Proteome of gastrocnemius/plantaris muscle from aged sedentary male C57BL/6J mice (1 to 281 of 2535)

The gastrocnemius and plantaris muscles of the lower hind limb were taken together from male C57BL/6J mice aged about 24 months, an age roughly comparable to late human adulthood. These animals were the controls in a study of Tat-Beclin1, a cell-permeable peptide that induces autophagy, and of treadmill endurance training. From 23 months of age they received saline (PBS) injections for one month and did not exercise, but were brought near the treadmill to match handling stress. Muscles were collected 48 hours after the last injection.

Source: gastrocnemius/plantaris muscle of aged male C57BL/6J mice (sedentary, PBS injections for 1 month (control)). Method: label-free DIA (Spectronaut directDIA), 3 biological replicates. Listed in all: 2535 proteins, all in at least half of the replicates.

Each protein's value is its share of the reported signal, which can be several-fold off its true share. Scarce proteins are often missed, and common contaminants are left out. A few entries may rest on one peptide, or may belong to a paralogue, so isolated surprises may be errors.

| Rank | Gene name | Share (%) |
| --- | --- | --- |
| 1 | Ckm | 6.1 |
| 2 | Myh4 | 4.4 |
| 3 | Myh1 | 4 |
| 4 | Myl1 | 3.5 |
| 5 | Atp2a1 | 3.3 |
| 6 | Pvalb | 3 |
| 7 | Gapdh | 2.4 |
| 8 | Tpm1 | 2.3 |
| 9 | Tpm2 | 2 |
| 10 | Casq1 | 2 |
| 11 | Aldoa | 1.8 |
| 12 | Atp2a2 | 1.8 |
| 13 | Actb | 1.5 |
| 14 | Pkm | 1.1 |
| 15 | Tnnt3 | 1 |
| 16 | Pygm | 0.96 |
| 17 | Ldha | 0.84 |
| 18 | Ca3 | 0.81 |
| 19 | Mybpc2 | 0.8 |
| 20 | Eno1 | 0.72 |
| 21 | Eno3 | 0.68 |
| 22 | Slc25a5 | 0.62 |
| 23 | Actn3 | 0.59 |
| 24 | Slc25a4 | 0.59 |
| 25 | Pgam2 | 0.56 |
| 26 | Ak1 | 0.56 |
| 27 | Alb | 0.55 |
| 28 | Atp5f1a | 0.54 |
| 29 | Actn2 | 0.46 |
| 30 | Acta1 | 0.44 |
| 31 | Myh7 | 0.41 |
| 32 | Tnni2 | 0.41 |
| 33 | Atp5f1b | 0.39 |
| 34 | Hbb-b1 | 0.33 |
| 35 | H4c1 | 0.28 |
| 36 | Pfkm | 0.27 |
| 37 | Vim | 0.25 |
| 38 | Tpi1 | 0.24 |
| 39 | Ttn | 0.24 |
| 40 | Eef1a2 | 0.22 |
| 41 | Pgm1 | 0.22 |
| 42 | Des | 0.22 |
| 43 | Gpi | 0.21 |
| 44 | Ldb3 | 0.19 |
| 45 | Fabp3 | 0.19 |
| 46 | Rps27a | 0.19 |
| 47 | Aco2 | 0.17 |
| 48 | Mdh2 | 0.17 |
| 49 | Hba | 0.17 |
| 50 | Tpm4 | 0.16 |
| 51 | Pgk1 | 0.16 |
| 52 | Myom1 | 0.16 |
| 53 | Got2 | 0.16 |
| 54 | Srl | 0.15 |
| 55 | H2ac4/H2ac6/H2ac7/… | 0.14 |
| 56 | Asph | 0.14 |
| 57 | Myh8 | 0.13 |
| 58 | Park7 | 0.13 |
| 59 | Got1 | 0.13 |
| 60 | Ampd1 | 0.13 |
| 61 | Pygb | 0.12 |
| 62 | Actn4 | 0.12 |
| 63 | Nipsnap2 | 0.12 |
| 64 | Myoz1 | 0.12 |
| 65 | Vdac1 | 0.12 |
| 66 | Fhl1 | 0.12 |
| 67 | Ckmt2 | 0.11 |
| 68 | Eno2 | 0.11 |
| 69 | Atp5pd | 0.1 |
| 70 | Rtn2 | 0.1 |
| 71 | Hspa8 | 0.1 |
| 72 | Myl3 | 0.1 |
| 73 | H3-5/H3-3a | 0.099 |
| 74 | Mdh1 | 0.097 |
| 75 | Gpd1 | 0.096 |
| 76 | Akr1b7 | 0.095 |
| 77 | Nme2 | 0.095 |
| 78 | Mtco2 | 0.095 |
| 79 | Golga2 | 0.094 |
| 80 | Akr1b1 | 0.091 |
| 81 | H1-3 | 0.091 |
| 82 | Cycs | 0.089 |
| 83 | Atp5mf | 0.088 |
| 84 | Pdha1 | 0.088 |
| 85 | Cs | 0.086 |
| 86 | Pdlim7 | 0.084 |
| 87 | Ryr1 | 0.081 |
| 88 | Cox4i1 | 0.08 |
| 89 | Hspa2 | 0.078 |
| 90 | Ndrg2 | 0.077 |
| 91 | Idh2 | 0.077 |
| 92 | Myot | 0.075 |
| 93 | Pdlim5 | 0.074 |
| 94 | Atp5po | 0.074 |
| 95 | Cox6c | 0.073 |
| 96 | H2bc7/H2bc3/H2bc12/… | 0.073 |
| 97 | Slc25a3 | 0.069 |
| 98 | Anxa6 | 0.069 |
| 99 | Ywhag | 0.069 |
| 100 | Hhatl | 0.068 |
| 101 | Sod1 | 0.067 |
| 102 | Flnc | 0.066 |
| 103 | Slc25a12 | 0.066 |
| 104 | Dld | 0.064 |
| 105 | Gstm5 | 0.061 |
| 106 | Ugp2 | 0.06 |
| 107 | Myl2 | 0.059 |
| 108 | Ndufs1 | 0.059 |
| 109 | Sdha | 0.058 |
| 110 | Prdx1 | 0.058 |
| 111 | Cox6b1 | 0.058 |
| 112 | Gstm1 | 0.057 |
| 113 | Lgals1 | 0.057 |
| 114 | Cyc1 | 0.056 |
| 115 | Uqcrc1 | 0.055 |
| 116 | Vdac3 | 0.055 |
| 117 | Dlat | 0.055 |
| 118 | Gstm2 | 0.054 |
| 119 | Uqcrfs1 | 0.054 |
| 120 | Atp5f1c | 0.053 |
| 121 | Etfb | 0.052 |
| 122 | Klhl41 | 0.051 |
| 123 | Tf | 0.051 |
| 124 | H1-4 | 0.05 |
| 125 | Tmem38a | 0.048 |
| 126 | Lama2 | 0.048 |
| 127 | Cfl2 | 0.047 |
| 128 | Fabp4 | 0.046 |
| 129 | Sucla2 | 0.046 |
| 130 | Col6a1 | 0.046 |
| 131 | Vcp | 0.046 |
| 132 | Trdn | 0.046 |
| 133 | Eef1a1 | 0.046 |
| 134 | Slc25a13 | 0.045 |
| 135 | Tuba1b | 0.045 |
| 136 | Cox5a | 0.045 |
| 137 | Plec | 0.045 |
| 138 | Idh3a | 0.045 |
| 139 | Hadha | 0.044 |
| 140 | Sdhb | 0.042 |
| 141 | Slc25a11 | 0.042 |
| 142 | Pdhb | 0.042 |
| 143 | Eef2 | 0.042 |
| 144 | Dcn | 0.041 |
| 145 | Dlst | 0.039 |
| 146 | Ndufa4 | 0.039 |
| 147 | Uqcrc2 | 0.039 |
| 148 | Uqcr10 | 0.039 |
| 149 | Myl6 | 0.039 |
| 150 | Acadvl | 0.038 |
| 151 | Cpt1b | 0.038 |
| 152 | Mpz | 0.038 |
| 153 | Pdlim3 | 0.038 |
| 154 | Atp5pb | 0.038 |
| 155 | Acyp2 | 0.038 |
| 156 | Ndufv1 | 0.037 |
| 157 | Padi2 | 0.037 |
| 158 | Hpx | 0.037 |
| 159 | Atp5f1e | 0.037 |
| 160 | Trim72 | 0.036 |
| 161 | Topbp1 | 0.036 |
| 162 | Hsp90ab1 | 0.036 |
| 163 | Uqcrq | 0.036 |
| 164 | Ndufb10 | 0.035 |
| 165 | Ndufa9 | 0.035 |
| 166 | Acsl1 | 0.034 |
| 167 | Acaa2 | 0.034 |
| 168 | Aldh6a1 | 0.034 |
| 169 | Sypl2 | 0.034 |
| 170 | Cacna2d1 | 0.034 |
| 171 | Hadhb | 0.033 |
| 172 | Calm1/Calm2/Calm3 | 0.033 |
| 173 | Cryab | 0.033 |
| 174 | Atp5mg | 0.033 |
| 175 | Ogdh | 0.033 |
| 176 | Acadm | 0.033 |
| 177 | Hint1 | 0.033 |
| 178 | Vdac2 | 0.033 |
| 179 | Capzb | 0.032 |
| 180 | Snta1 | 0.031 |
| 181 | Atp5mk | 0.031 |
| 182 | Mb | 0.031 |
| 183 | Prdx6 | 0.031 |
| 184 | Tubb4b | 0.03 |
| 185 | Atp1a2 | 0.03 |
| 186 | Tuba4a | 0.03 |
| 187 | Fmod | 0.03 |
| 188 | Cand2 | 0.029 |
| 189 | Ndufa8 | 0.029 |
| 190 | Anxa2 | 0.029 |
| 191 | Mtatp8 | 0.029 |
| 192 | Ckb | 0.029 |
| 193 | Ldhb | 0.029 |
| 194 | Ivd | 0.029 |
| 195 | Apobec2 | 0.028 |
| 196 | Smyd1 | 0.028 |
| 197 | Fh | 0.028 |
| 198 | Hadh | 0.028 |
| 199 | Selenbp1 | 0.028 |
| 200 | Prps1 | 0.027 |
| 201 | Glo1 | 0.027 |
| 202 | Tmem109 | 0.027 |
| 203 | Rtn4 | 0.026 |
| 204 | Mbp | 0.026 |
| 205 | Gys1 | 0.025 |
| 206 | Col12a1 | 0.025 |
| 207 | Tufm | 0.025 |
| 208 | Fkbp1a | 0.025 |
| 209 | Phkb | 0.025 |
| 210 | Gstp1 | 0.025 |
| 211 | Bin1 | 0.025 |
| 212 | Vapb | 0.025 |
| 213 | Ppia | 0.025 |
| 214 | Sod2 | 0.024 |
| 215 | Myoz3 | 0.024 |
| 216 | Eif4a1 | 0.024 |
| 217 | Ndufs7 | 0.024 |
| 218 | Ywhae | 0.024 |
| 219 | Klhl40 | 0.024 |
| 220 | Acadl | 0.024 |
| 221 | Prelp | 0.023 |
| 222 | Idh3g | 0.023 |
| 223 | Cox5b | 0.023 |
| 224 | Col1a1 | 0.023 |
| 225 | Mif | 0.023 |
| 226 | Hspe1 | 0.023 |
| 227 | Uqcrb | 0.023 |
| 228 | Mcpt4 | 0.022 |
| 229 | Adss1 | 0.022 |
| 230 | Tmod4 | 0.022 |
| 231 | Immt | 0.022 |
| 232 | Eef1g | 0.022 |
| 233 | Pebp1 | 0.022 |
| 234 | Synpo2 | 0.021 |
| 235 | Ndufb11 | 0.021 |
| 236 | Bgn | 0.021 |
| 237 | Myl4 | 0.021 |
| 238 | Hspb1 | 0.021 |
| 239 | Mtnd1 | 0.021 |
| 240 | Cavin1 | 0.021 |
| 241 | Cacnb2 | 0.021 |
| 242 | Samm50 | 0.021 |
| 243 | Prdx2 | 0.021 |
| 244 | Prdx3 | 0.02 |
| 245 | Phkg1 | 0.02 |
| 246 | Mylk2 | 0.02 |
| 247 | Phb1 | 0.02 |
| 248 | Hspa9 | 0.02 |
| 249 | Jph2 | 0.02 |
| 250 | Jsrp1 | 0.019 |
| 251 | Dbp/Hlf | 0.019 |
| 252 | Actbl2 | 0.019 |
| 253 | Znf142 | 0.019 |
| 254 | Ndufa2 | 0.019 |
| 255 | Gyg1 | 0.019 |
| 256 | Mtch2 | 0.019 |
| 257 | Rpl6 | 0.019 |
| 258 | Cfl1 | 0.019 |
| 259 | Ube2v1 | 0.018 |
| 260 | Tgm2 | 0.018 |
| 261 | Rdx | 0.018 |
| 262 | Ndufs3 | 0.018 |
| 263 | Myh6 | 0.018 |
| 264 | Tcap | 0.018 |
| 265 | Mybph | 0.018 |
| 266 | Hspd1 | 0.018 |
| 267 | Myl9 | 0.018 |
| 268 | Rnh1 | 0.018 |
| 269 | Etfa | 0.018 |
| 270 | Rps4x | 0.018 |
| 271 | Lmna | 0.018 |
| 272 | Capza2 | 0.018 |
| 273 | Pgp | 0.018 |
| 274 | Ehd2 | 0.018 |
| 275 | Eef1d | 0.018 |
| 276 | Atp1a1 | 0.018 |
| 277 | Pzp | 0.018 |
| 278 | Rack1 | 0.018 |
| 279 | Coq8a | 0.017 |
| 280 | Rpsa | 0.017 |
| 281 | Gatd3 | 0.017 |

The top of the list is dominated by the contractile and energy machinery of fast-twitch glycolytic muscle: the fast myosins Myh4 and Myh1, parvalbumin, alpha-actinin-3, fast troponins, SERCA1 and creatine kinase, with glycolytic enzymes such as aldolase A, GAPDH, pyruvate kinase and beta-enolase close behind. The slow myosin Myh7 ranks lower, as expected for a predominantly fast muscle. Albumin and hemoglobin are also present, reflecting blood retained in the tissue. Values are each protein's share of the total measured intensity, not absolute amounts.